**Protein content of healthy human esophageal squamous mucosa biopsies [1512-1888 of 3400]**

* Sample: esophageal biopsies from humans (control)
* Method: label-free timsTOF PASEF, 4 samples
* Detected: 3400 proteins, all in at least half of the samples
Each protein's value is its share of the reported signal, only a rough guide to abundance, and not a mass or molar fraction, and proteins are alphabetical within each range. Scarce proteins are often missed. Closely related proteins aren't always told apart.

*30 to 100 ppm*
ABRACL (Costars family protein ABRACL) [Q9P1F3]; ACBD3 (Golgi resident protein GCP60) [Q9H3P7]; ACOT9 (Acyl-coenzyme A thioesterase 9, mitochondrial) [Q9Y305]; ACSL3 (Fatty acid CoA ligase Acsl3) [O95573]; ADPRS (ADP-ribosylhydrolase ARH3) [Q9NX46]; AGR3 (Anterior gradient protein 3) [Q8TD06]; AGT (Angiotensinogen) [P01019]; AHSG (Alpha-2-HS-glycoprotein) [P02765]; AKR7A3 (Aldo-keto reductase family 7 member A3) [O95154]; ALDH1B1 (Aldehyde dehydrogenase X, mitochondrial) [P30837]; ALDH6A1 (Methylmalonate-semialdehyde/malonate-semialdehyde dehydrogenase [acylating], mitochondrial) [Q02252]; ALOX15B (Polyunsaturated fatty acid lipoxygenase ALOX15B) [O15296]; ANK1 (Ankyrin-1) [P16157]; ANXA6 (Annexin A6) [P08133]; AP1B1 (AP-1 complex subunit beta-1) [Q10567]; APCS (Serum amyloid P-component) [P02743]; APEX1 (DNA repair nuclease/redox regulator APEX1) [P27695]; APOC1 (Apolipoprotein C-I) [P02654]; APOL1 (Apolipoprotein L1) [O14791].
ARFGAP1 (ADP-ribosylation factor GTPase-activating protein 1) [Q8N6T3]; ARFGAP2 (ADP-ribosylation factor GTPase-activating protein 2) [Q8N6H7]; ARFIP1 (Arfaptin-1) [P53367]; ARHGAP12 (Rho GTPase-activating protein 12) [Q8IWW6]; ARPC1A (Actin-related protein 2/3 complex subunit 1A) [Q92747]; ARPC1B (Actin-related protein 2/3 complex subunit 1B) [O15143]; ARPIN (Arpin) [Q7Z6K5]; ASL (Argininosuccinate lyase) [P04424]; ASPN (Asporin) [Q9BXN1]; ATG3 (Ubiquitin-like-conjugating enzyme ATG3) [Q9NT62]; ATL3 (Atlastin-3) [Q6DD88]; ATP13A1 (Endoplasmic reticulum transmembrane helix translocase) [Q9HD20]; ATP2A1 (Sarcoplasmic/endoplasmic reticulum calcium ATPase 1) [O14983]; ATP2B4 (Plasma membrane calcium-transporting ATPase 4) [P23634]; ATP5PB (ATP synthase peripheral stalk subunit b, mitochondrial) [P24539]; AZGP1 (Zinc-alpha-2-glycoprotein) [P25311]; BDH2 (Dehydrogenase/reductase SDR family member 6) [Q9BUT1]; BGN (Biglycan) [P21810]; BICD2 (Protein bicaudal D homolog 2) [Q8TD16].
BLVRA (Biliverdin reductase A) [P53004]; C1R (Complement C1r subcomponent) [P00736]; C4B (Complement C4-B) [P0C0L5]; CA9 (Carbonic anhydrase 9) [Q16790]; CAD (Multifunctional protein CAD) [P27708]; CALML3 (Calmodulin-like protein 3) [P27482]; CAMK2D (Calcium/calmodulin-dependent protein kinase type II subunit delta) [Q13557]; CARS1 (Cysteine--tRNA ligase, cytoplasmic) [P49589]; CASK (Peripheral plasma membrane protein CASK) [O14936]; CBR3 (Carbonyl reductase [NADPH] 3) [O75828]; CD2AP (CD2-associated protein) [Q9Y5K6]; CDC5L (Cell division cycle 5-like protein) [Q99459]; CDH17 (Cadherin-17) [Q12864]; CDKN2AIP (CDKN2A-interacting protein) [Q9NXV6]; CEL (Bile salt-activated lipase) [P19835]; CFH (Complement factor H) [P08603]; CFL2 (Cofilin-2) [Q9Y281]; CHDH (Choline dehydrogenase, mitochondrial) [Q8NE62]; CHMP1A (Charged multivesicular body protein 1a) [Q9HD42].
CHP1 (Calcineurin B homologous protein 1) [Q99653]; CKB (Creatine kinase B-type) [P12277]; CKM (Creatine kinase M-type) [P06732]; CLIC6 (Chloride intracellular channel protein 6) [Q96NY7]; CLUH (Clustered mitochondria protein homolog) [O75153]; CLYBL (Citramalyl-CoA lyase, mitochondrial) [Q8N0X4]; CNOT1 (CCR4-NOT transcription complex subunit 1) [A5YKK6]; CNP (2',3'-cyclic-nucleotide 3'-phosphodiesterase) [P09543]; CNPY2 (Protein canopy homolog 2) [Q9Y2B0]; COA3 (Cytochrome c oxidase assembly factor 3 homolog, mitochondrial) [Q9Y2R0]; COBLL1 (Cordon-bleu protein-like 1) [Q53SF7]; COL18A1 (Collagen alpha-1(XVIII) chain) [P39060]; COL1A1 (Collagen alpha-1(I) chain) [P02452]; COL4A2 (Collagen alpha-2(IV) chain) [P08572]; COPE (Coatomer subunit epsilon) [O14579]; COPS4 (COP9 signalosome complex subunit 4) [Q9BT78]; COPS5 (COP9 signalosome complex subunit 5) [Q92905]; CPT1A (Carnitine O-palmitoyltransferase 1, liver isoform) [P50416]; CSNK2A1 (Casein kinase II subunit alpha) [P68400].
CSRP1 (Cysteine and glycine-rich protein 1) [P21291]; CYB5A (Cytochrome b5) [P00167]; CYC1 (Cytochrome c1, heme protein, mitochondrial) [P08574]; DAD1 (Dolichyl-diphosphooligosaccharide--protein glycosyltransferase subunit DAD1) [P61803]; DBN1 (Drebrin) [Q16643]; DBT (Lipoamide acyltransferase component of branched-chain alpha-keto acid dehydrogenase complex, mitochondrial) [P11182]; DCTN4 (Dynactin subunit 4) [Q9UJW0]; DCXR (L-xylulose reductase) [Q7Z4W1]; DDX1 (ATP-dependent RNA helicase DDX1) [Q92499]; DDX46 (Probable ATP-dependent RNA helicase DDX46) [Q7L014]; DEPTOR (DEP domain-containing mTOR-interacting protein) [Q8TB45]; DFFA (DNA fragmentation factor subunit alpha) [O00273]; DGLUCY (D-glutamate cyclase, mitochondrial) [Q7Z3D6]; DHX29 (ATP-dependent RNA helicase DHX29) [Q7Z478]; DIABLO (Diablo IAP-binding mitochondrial protein) [Q9NR28]; DKC1 (H/ACA ribonucleoprotein complex subunit DKC1) [O60832]; DNAH5 (Dynein axonemal heavy chain 5) [Q8TE73]; DNAJA1 (DnaJ homolog subfamily A member 1) [P31689]; DNM1L (Dynamin-1-like protein) [O00429].
DRG1 (Developmentally-regulated GTP-binding protein 1) [Q9Y295]; DSG2 (Desmoglein-2) [Q14126]; DSTN (Destrin) [P60981]; DTYMK (Thymidylate kinase) [P23919]; DUT (Deoxyuridine 5'-triphosphate nucleotidohydrolase, mitochondrial) [P33316]; DYNC1LI1 (Cytoplasmic dynein 1 light intermediate chain 1) [Q9Y6G9]; EEF1E1 (Eukaryotic translation elongation factor 1 epsilon-1) [O43324]; EHD3 (EH domain-containing protein 3) [Q9NZN3]; EIF2B5 (Translation initiation factor eIF2B subunit epsilon) [Q13144]; EIF4A2 (Eukaryotic initiation factor 4A-II) [Q14240]; ELAPOR1 (Endosome/lysosome-associated apoptosis and autophagy regulator 1) [Q6UXG2]; EMC1 (ER membrane protein complex subunit 1) [Q8N766]; EMC7 (Endoplasmic reticulum membrane protein complex subunit 7) [Q9NPA0]; EMILIN1 (EMILIN-1) [Q9Y6C2]; ENDOD1 (Endonuclease domain-containing 1 protein) [O94919]; EPHX1 (Epoxide hydrolase 1) [P07099]; EPN1 (Epsin-1) [Q9Y6I3]; ESD (S-formylglutathione hydrolase) [P10768]; ESYT1 (Extended synaptotagmin-1) [Q9BSJ8].
EXOC4 (Exocyst complex component 4) [Q96A65]; FABP1 (Fatty acid-binding protein, liver) [P07148]; FAT2 (Protocadherin Fat 2) [Q9NYQ8]; FBLN5 (Fibulin-5) [Q9UBX5]; FDPS (Farnesyl pyrophosphate synthase) [P14324]; FHL1 (Four and a half LIM domains protein 1) [Q13642]; FIP1L1 (Pre-mRNA 3'-end-processing factor FIP1) [Q6UN15]; FKBP8 (Peptidyl-prolyl cis-trans isomerase FKBP8) [Q14318]; FLG (Filaggrin) [P20930]; FLOT2 (Flotillin-2) [Q14254]; FRY (Protein furry homolog) [Q5TBA9]; FUBP3 (Far upstream element-binding protein 3) [Q96I24]; FXR1 (RNA-binding protein FXR1) [P51114]; GAA (Lysosomal alpha-glucosidase) [P10253]; GADD45GIP1 (Large ribosomal subunit protein mL64) [Q8TAE8]; GATD3 (Glutamine amidotransferase-like class 1 domain-containing protein 3, mitochondrial) [P0DPI2]; GBE1 (1,4-alpha-glucan-branching enzyme) [Q04446]; GBP7 (Guanylate-binding protein 7) [Q8N8V2]; GDI1 (Rab GDP dissociation inhibitor alpha) [P31150].
GFM1 (Elongation factor G, mitochondrial) [Q96RP9]; GKN2 (Gastrokine-2) [Q86XP6]; GLDC (Glycine dehydrogenase (decarboxylating), mitochondrial) [P23378]; GLTP (Glycolipid transfer protein) [Q9NZD2]; GNAS (Guanine nucleotide-binding protein G(s) subunit alpha isoforms XLas) [Q5JWF2]; GNB1 (Guanine nucleotide-binding protein G(I)/G(S)/G(T) subunit beta-1) [P62873]; GNG2 (Guanine nucleotide-binding protein G(I)/G(S)/G(O) subunit gamma-2) [P59768]; GNS (N-acetylglucosamine-6-sulfatase) [P15586]; GOLGA2 (Golgin subfamily A member 2) [Q08379]; GOLIM4 (Golgi integral membrane protein 4) [O00461]; GPX1 (Glutathione peroxidase 1) [P07203]; GPX2 (Glutathione peroxidase 2) [P18283]; GTF2I (General transcription factor II-I) [P78347]; GUK1 (Guanylate kinase) [Q16774]; GUSB (Beta-glucuronidase) [P08236]; HAPLN1 (Hyaluronan and proteoglycan link protein 1) [P10915]; HDAC1 (Histone deacetylase 1) [Q13547]; HDGFL2 (Hepatoma-derived growth factor-related protein 2) [Q7Z4V5]; HGS (Hepatocyte growth factor-regulated tyrosine kinase substrate) [O14964].
HIBADH (3-hydroxyisobutyrate dehydrogenase, mitochondrial) [P31937]; HIBCH (3-hydroxyisobutyryl-CoA hydrolase, mitochondrial) [Q6NVY1]; HINT2 (Adenosine 5'-monophosphoramidase HINT2) [Q9BX68]; HLA-DRA (HLA class II histocompatibility antigen, DR alpha chain) [P01903]; HNRNPUL1 (Heterogeneous nuclear ribonucleoprotein U-like protein 1) [Q9BUJ2]; HPGD (15-hydroxyprostaglandin dehydrogenase [NAD(+)]) [P15428]; HRG (Histidine-rich glycoprotein) [P04196]; HSPA1L (Heat shock 70 kDa protein 1-like) [P34931]; HSPB8 (Heat shock protein beta-8) [Q9UJY1]; IARS1 (Isoleucine--tRNA ligase, cytoplasmic) [P41252]; IDH3A (Isocitrate dehydrogenase [NAD] subunit alpha, mitochondrial) [P50213]; IMPA1 (Inositol monophosphatase 1) [P29218]; IPO5 (Importin-5) [O00410]; IPO9 (Importin-9) [Q96P70]; IST1 (IST1 homolog) [P53990]; ITGA6 (Integrin alpha-6) [P23229]; ITPR1 (Inositol 1,4,5-trisphosphate-gated calcium channel ITPR1) [Q14643]; ITSN2 (Intersectin-2) [Q9NZM3]; KANK2 (KN motif and ankyrin repeat domain-containing protein 2) [Q63ZY3].
KIAA1217 (Sickle tail protein homolog) [Q5T5P2]; KLC4 (Kinesin light chain 4) [Q9NSK0]; KLK10 (Kallikrein-10) [O43240]; LAMA3 (Laminin subunit alpha-3) [Q16787]; LAMTOR1 (Ragulator complex protein LAMTOR1) [Q6IAA8]; LANCL1 (Glutathione S-transferase LANCL1) [O43813]; LARP4B (La-related protein 4B) [Q92615]; LBR (Delta(14)-sterol reductase LBR) [Q14739]; LEMD3 (Inner nuclear membrane protein Man1) [Q9Y2U8]; LGMN (Legumain) [Q99538]; LMAN1 (Protein ERGIC-53) [P49257]; LRG1 (Leucine-rich alpha-2-glycoprotein) [P02750]; LUC7L3 (Luc7-like protein 3) [O95232]; LYN (Tyrosine-protein kinase Lyn) [P07948]; LYPLA2 (Acyl-protein thioesterase 2) [O95372]; LZIC (Protein LZIC) [Q8WZA0]; MACROH2A2 (Core histone macro-H2A.2) [Q9P0M6]; MAP1B (Microtubule-associated protein 1B) [P46821]; MAP2K1 (Dual specificity mitogen-activated protein kinase kinase 1) [Q02750].
MAPK13 (Mitogen-activated protein kinase 13) [O15264]; MAPRE2 (Microtubule-associated protein RP/EB family member 2) [Q15555]; MARK2 (Serine/threonine-protein kinase MARK2) [Q7KZI7]; MARS1 (Methionine--tRNA ligase, cytoplasmic) [P56192]; MAVS (Mitochondrial antiviral-signaling protein) [Q7Z434]; MCM7 (DNA replication licensing factor MCM7) [P33993]; METAP2 (Methionine aminopeptidase 2) [P50579]; MFAP4 (Microfibril-associated glycoprotein 4) [P55083]; MIA3 (Transport and Golgi organization protein 1 homolog) [Q5JRA6]; MISP (Mitotic interactor and substrate of PLK1) [Q8IVT2]; MRPL11 (Large ribosomal subunit protein uL11m) [Q9Y3B7]; MRPL16 (Large ribosomal subunit protein uL16m) [Q9NX20]; MRPL49 (Large ribosomal subunit protein mL49) [Q13405]; MRPS7 (Small ribosomal subunit protein uS7m) [Q9Y2R9]; MRRF (Ribosome-recycling factor, mitochondrial) [Q96E11]; MTA2 (Metastasis-associated protein MTA2) [O94776]; MUC6 (Mucin-6) [Q6W4X9]; MYBBP1A (Myb-binding protein 1A) [Q9BQG0]; MYO15B (Unconventional myosin-XVB) [Q96JP2].
NAA15 (N-alpha-acetyltransferase 15, NatA auxiliary subunit) [Q9BXJ9]; NASP (Nuclear autoantigenic sperm protein) [P49321]; NCKAP1 (Nck-associated protein 1) [Q9Y2A7]; NCSTN (Nicastrin) [Q92542]; NDUFA7 (NADH dehydrogenase [ubiquinone] 1 alpha subcomplex subunit 7) [O95182]; NDUFA9 (NADH dehydrogenase [ubiquinone] 1 alpha subcomplex subunit 9, mitochondrial) [Q16795]; NDUFS5 (NADH dehydrogenase [ubiquinone] iron-sulfur protein 5) [O43920]; NDUFS6 (NADH dehydrogenase [ubiquinone] iron-sulfur protein 6, mitochondrial) [O75380]; NDUFS8 (NADH dehydrogenase [ubiquinone] iron-sulfur protein 8, mitochondrial) [O00217]; NEBL (Nebulette) [O76041]; NEK9 (Serine/threonine-protein kinase Nek9) [Q8TD19]; NHERF2 (Na(+)/H(+) exchange regulatory cofactor NHE-RF2) [Q15599]; NIPSNAP3A (Protein NipSnap homolog 3A) [Q9UFN0]; NIT2 (Omega-amidase NIT2) [Q9NQR4]; NME2 (Nucleoside diphosphate kinase B) [P22392]; NMES1 (Normal mucosa of esophagus-specific gene 1 protein) [Q9C002]; NMT1 (Glycylpeptide N-tetradecanoyltransferase 1) [P30419]; NRP1 (Neuropilin-1) [O14786]; NT5C (5'(3')-deoxyribonucleotidase, cytosolic type) [Q8TCD5].
NUDT5 (ADP-sugar pyrophosphatase) [Q9UKK9]; NUP35 (Nucleoporin NUP35) [Q8NFH5]; NUP93 (Nuclear pore complex protein Nup93) [Q8N1F7]; NUP98 (Nuclear pore complex protein Nup98-Nup96) [P52948]; NUTF2 (Nuclear transport factor 2) [P61970]; OCIAD1 (OCIA domain-containing protein 1) [Q9NX40]; OCLN (Occludin) [Q16625]; OGN (Mimecan) [P20774]; OXR1 (Oxidation resistance protein 1) [Q8N573]; OXSR1 (Serine/threonine-protein kinase OSR1) [O95747]; PACSIN3 (Protein kinase C and casein kinase substrate in neurons protein 3) [Q9UKS6]; PADI1 (Protein-arginine deiminase type-1) [Q9ULC6]; PAK2 (Serine/threonine-protein kinase PAK 2) [Q13177]; PALM2AKAP2 (PALM2-AKAP2 fusion protein) [Q9Y2D5]; PBXIP1 (Pre-B-cell leukemia transcription factor-interacting protein 1) [Q96AQ6]; PCCA (Propionyl-CoA carboxylase alpha chain, mitochondrial) [P05165]; PDCD10 (Programmed cell death protein 10) [Q9BUL8]; PDCD11 (Protein RRP5 homolog) [Q14690]; PDE12 (2',5'-phosphodiesterase 12) [Q6L8Q7].
PDE4DIP (Myomegalin) [Q5VU43]; PDLIM4 (PDZ and LIM domain protein 4) [P50479]; PDS5A (Sister chromatid cohesion protein PDS5 homolog A) [Q29RF7]; PFDN6 (Prefoldin subunit 6) [O15212]; PGM3 (Phosphoacetylglucosamine mutase) [O95394]; PGM5 (Phosphoglucomutase-like protein 5) [Q15124]; PITRM1 (Presequence protease, mitochondrial) [Q5JRX3]; PNPO (Pyridoxine-5'-phosphate oxidase) [Q9NVS9]; POR (NADPH--cytochrome P450 reductase) [P16435]; PPA2 (Inorganic pyrophosphatase 2, mitochondrial) [Q9H2U2]; PPIF (Peptidyl-prolyl cis-trans isomerase F, mitochondrial) [P30405]; PPIL2 (RING-type E3 ubiquitin-protein ligase PPIL2) [Q13356]; PPME1 (Protein phosphatase methylesterase 1) [Q9Y570]; PPP1R8 (Nuclear inhibitor of protein phosphatase 1) [Q12972]; PPP2R2A (Serine/threonine-protein phosphatase 2A 55 kDa regulatory subunit B alpha isoform) [P63151]; PPP2R5A (Serine/threonine-protein phosphatase 2A 56 kDa regulatory subunit alpha isoform) [Q15172]; PPT1 (Palmitoyl-protein thioesterase 1) [P50897]; PRDX4 (Peroxiredoxin-4) [Q13162]; PREP (Prolyl endopeptidase) [P48147].
PRPF19 (Pre-mRNA-processing factor 19) [Q9UMS4]; PRPF31 (U4/U6 small nuclear ribonucleoprotein Prp31) [Q8WWY3]; PRPF40A (Pre-mRNA-processing factor 40 homolog A) [O75400]; PRRC1 (Protein PRRC1) [Q96M27]; PSAT1 (Phosphoserine aminotransferase) [Q9Y617]; PSMB9 (Proteasome subunit beta type-9) [P28065]; PSMD1 (26S proteasome non-ATPase regulatory subunit 1) [Q99460]; PSMD12 (26S proteasome non-ATPase regulatory subunit 12) [O00232]; PSMD6 (26S proteasome non-ATPase regulatory subunit 6) [Q15008]; PSMD9 (26S proteasome non-ATPase regulatory subunit 9) [O00233]; PTPN1 (Tyrosine-protein phosphatase non-receptor type 1) [P18031]; PURB (Transcriptional regulator protein Pur-beta) [Q96QR8]; PXDN (Peroxidasin homolog) [Q92626]; QDPR (Dihydropteridine reductase) [P09417]; QKI (KH domain-containing RNA-binding protein QKI) [Q96PU8]; RAB13 (Ras-related protein Rab-13) [P51153]; RAB18 (Ras-related protein Rab-18) [Q9NP72]; RAB27B (Ras-related protein Rab-27B) [O00194]; RBM47 (RNA-binding protein 47) [A0AV96].
RBM8A (RNA-binding protein 8A) [Q9Y5S9]; RBP4 (Retinol-binding protein 4) [P02753]; RCC1 (Regulator of chromosome condensation) [P18754]; RHOG (Rho-related GTP-binding protein RhoG) [P84095]; RIDA (2-iminobutanoate/2-iminopropanoate deaminase) [P52758]; RNF40 (E3 ubiquitin-protein ligase BRE1B) [O75150]; RNPS1 (RNA-binding protein with serine-rich domain 1) [Q15287]; ROCK1 (Rho-associated protein kinase 1) [Q13464]; RPA1 (Replication protein A 70 kDa DNA-binding subunit) [P27694]; RPL18A (Large ribosomal subunit protein eL20) [Q02543]; RSL1D1 (Ribosomal L1 domain-containing protein 1) [O76021]; S100A13 (Protein S100-A13) [Q99584]; SAE1 (SUMO-activating enzyme subunit 1) [Q9UBE0]; SAFB (Scaffold attachment factor B1) [Q15424]; SDCBP2 (Syntenin-2) [Q9H190]; SEC16A (Protein transport protein Sec16A) [O15027]; SEC23A (Protein transport protein Sec23A) [Q15436]; SEC23B (Protein transport protein Sec23B) [Q15437]; SELENOH (Selenoprotein H) [Q8IZQ5].
SEPTIN11 (Septin-11) [Q9NVA2]; SFXN1 (Sideroflexin-1) [Q9H9B4]; SGPL1 (Sphingosine-1-phosphate lyase 1) [O95470]; SH3BGRL2 (SH3 domain-binding glutamic acid-rich-like protein 2) [Q9UJC5]; SKP1 (S-phase kinase-associated protein 1) [P63208]; SLC25A1 (Tricarboxylate transport protein, mitochondrial) [P53007]; SLC25A24 (Mitochondrial adenyl nucleotide antiporter SLC25A24) [Q6NUK1]; SLC7A5 (Large neutral amino acids transporter small subunit 1) [Q01650]; SLMAP (Sarcolemmal membrane-associated protein) [Q14BN4]; SMARCA5 (SWI/SNF-related matrix-associated actin-dependent regulator of chromatin subfamily A member 5) [O60264]; SNAP23 (Synaptosomal-associated protein 23) [O00161]; SNRPB2 (U2 small nuclear ribonucleoprotein B'') [P08579]; SNTB2 (Beta-2-syntrophin) [Q13425]; SNU13 (NHP2-like protein 1) [P55769]; SNX27 (Sorting nexin-27) [Q96L92]; SNX6 (Sorting nexin-6) [Q9UNH7]; SNX9 (Sorting nexin-9) [Q9Y5X1]; SOD3 (Extracellular superoxide dismutase [Cu-Zn]) [P08294]; SPTLC1 (Serine palmitoyltransferase 1) [O15269].
SQSTM1 (Sequestosome-1) [Q13501]; SRP68 (Signal recognition particle subunit SRP68) [Q9UHB9]; SRP72 (Signal recognition particle subunit SRP72) [O76094]; SRPRB (Signal recognition particle receptor subunit beta) [Q9Y5M8]; SRRM1 (Serine/arginine repetitive matrix protein 1) [Q8IYB3]; SRRT (Serrate RNA effector molecule homolog) [Q9BXP5]; SRSF5 (Serine/arginine-rich splicing factor 5) [Q13243]; SRSF9 (Serine/arginine-rich splicing factor 9) [Q13242]; SSH3 (Protein phosphatase Slingshot homolog 3) [Q8TE77]; SSRP1 (FACT complex subunit SSRP1) [Q08945]; STAT3 (Signal transducer and activator of transcription 3) [P40763]; STIM1 (Stromal interaction molecule 1) [Q13586]; STOM (Stomatin) [P27105]; STUB1 (E3 ubiquitin-protein ligase CHIP) [Q9UNE7]; SULT1C2 (Sulfotransferase 1C2) [O00338]; SVIL (Supervillin) [O95425]; TACC1 (Transforming acidic coiled-coil-containing protein 1) [O75410]; TAGLN (Transgelin) [Q01995]; TAP1 (Antigen peptide transporter 1) [Q03518].
TAP2 (Antigen peptide transporter 2) [Q03519]; TAPBP (Tapasin) [O15533]; TARS1 (Threonine--tRNA ligase 1, cytoplasmic) [P26639]; TBCB (Tubulin-folding cofactor B) [Q99426]; TECR (Very-long-chain enoyl-CoA reductase) [Q9NZ01]; TFAM (Transcription factor A, mitochondrial) [Q00059]; TFG (Protein TFG) [Q92734]; TFIP11 (Tuftelin-interacting protein 11) [Q9UBB9]; TJP3 (Tight junction protein ZO-3) [O95049]; TMPRSS11B (Transmembrane protease serine 11B) [Q86T26]; TOMM34 (Mitochondrial import receptor subunit TOM34) [Q15785]; TPP2 (Tripeptidyl-peptidase 2) [P29144]; TRA2A (Transformer-2 protein homolog alpha) [Q13595]; TRANK1 (TPR and ankyrin repeat-containing protein 1) [O15050]; TRIOBP (TRIO and F-actin-binding protein) [Q9H2D6]; TSG101 (Tumor susceptibility gene 101 protein) [Q99816]; TTN (Titin) [Q8WZ42]; TWF2 (Twinfilin-2) [Q6IBS0]; TXLNA (Alpha-taxilin) [P40222].
UBA7 (Ubiquitin-like modifier-activating enzyme 7) [P41226]; UBAP2 (Ubiquitin-associated protein 2) [Q5T6F2]; UBE2D3 (Ubiquitin-conjugating enzyme E2 D3) [P61077]; UBE2M (NEDD8-conjugating enzyme Ubc12) [P61081]; UCHL5 (Ubiquitin carboxyl-terminal hydrolase isozyme L5) [Q9Y5K5]; UFC1 (Ubiquitin-fold modifier-conjugating enzyme 1) [Q9Y3C8]; VAPB (Vesicle-associated membrane protein-associated protein B/C) [O95292]; VIL1 (Villin-1) [P09327]; VPS26B (Vacuolar protein sorting-associated protein 26B) [Q4G0F5]; VPS28 (Vacuolar protein sorting-associated protein 28 homolog) [Q9UK41]; VPS4A (Vacuolar protein sorting-associated protein 4A) [Q9UN37]; VWA8 (von Willebrand factor A domain-containing protein 8) [A3KMH1]; WBP2 (WW domain-binding protein 2) [Q969T9]; XPNPEP1 (Xaa-Pro aminopeptidase 1) [Q9NQW7]; ZC3H15 (Zinc finger CCCH domain-containing protein 15) [Q8WU90]; ZC3HAV1 (Zinc finger CCCH-type antiviral protein 1) [Q7Z2W4].